# Histone deacetylase complex subunit SAP18 (Sap18), Rattus norvegicus

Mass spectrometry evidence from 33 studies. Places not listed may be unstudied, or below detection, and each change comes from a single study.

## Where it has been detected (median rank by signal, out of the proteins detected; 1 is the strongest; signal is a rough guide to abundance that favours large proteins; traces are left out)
• bone marrow mesenchymal stromal cells [no. 1000 of 7300 (1 study)]
• atrial cardiomyocytes [no. 840 of 4400 (1 study)]
• testis [no. 920 of 4400 (2 studies, 750 to 1100)]
• NR8383 cells [no. 1100 of 6000 (1 study)]
• oligodendrocyte precursor cells [no. 940 of 3400 (1 study)]
• submandibular gland [no. 1100 of 4700 (1 study)]
• R28 cells [no. 1100 of 4200 (1 study)]
• lung [no. 1600 of 7600 (2 studies, 1400 to 1800)]
• ependymal cells [no. 720 of 1100 (1 study)]
• cortical neurons [no. 1500 of 4700 (1 study)]
• INS-1 cells [no. 1700 of 5000 (1 study)]
• INS-1E cells [no. 1900 of 6300 (2 studies, 1500 to 2300)]
• ovary [no. 1200 of 2400 (1 study)]
• hippocampus [no. 2200 of 8000 (3 studies, 2100 to 3000)]
• kidney [no. 2000 of 6500 (2 studies, 2000 to 2100)]
• cardiomyocytes [no. 1900 of 4700 (2 studies, 1500 to 2200)]
• medial prefrontal cortex [no. 1900 of 4500 (1 study)]
• heart [no. 2200 of 5400 (2 studies, 2000 to 2300)]
• nucleus accumbens [no. 2400 of 5900 (2 studies, 1500 to 3300)]
• cerebral cortex [no. 2200 of 3900 (1 study)]
• liver [no. 2500 of 3700 (1 study)]
• neurointermediate lobe of pituitary [no. 3700 of 7400 (2 studies, 2800 to 4600)]
• cultured neuronal cells [no. 3700 of 6300 (1 study)]
• glomerulus [no. 3900 of 6200 (1 study)]
• kidney tubules [no. 3900 of 5900 (1 study)]
• frontal cortex [no. 4500 of 6700 (1 study)]

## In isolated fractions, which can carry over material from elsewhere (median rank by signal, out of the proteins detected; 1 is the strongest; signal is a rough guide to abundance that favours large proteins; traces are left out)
• forebrain, nucleus [no. 90 of 850 (1 study)]
• INS-1E cells, nucleus [no. 760 of 9300 (1 study)]

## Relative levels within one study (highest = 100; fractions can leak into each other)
• testis 100, lung 67, kidney 44, skeletal muscle 27
• fractions of INS-1E cells: nucleus 100, whole 15, membranes 4, cytoplasm 1

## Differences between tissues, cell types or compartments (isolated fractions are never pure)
• Rattus norvegicus INS-1E cells | cytoplasm vs total lysate | 29-fold lower (n=3)
• Rattus norvegicus INS-1E cells | membrane fraction vs total lysate | 4.6-fold lower (n=3)
• Rattus norvegicus INS-1E cells | nucleus vs total lysate | 5.8-fold higher (n=3)
• Rattus norvegicus | leg muscle vs kidney | 1.6-fold lower (n=4)
• Rattus norvegicus | testis vs kidney | 2.3-fold higher (n=4)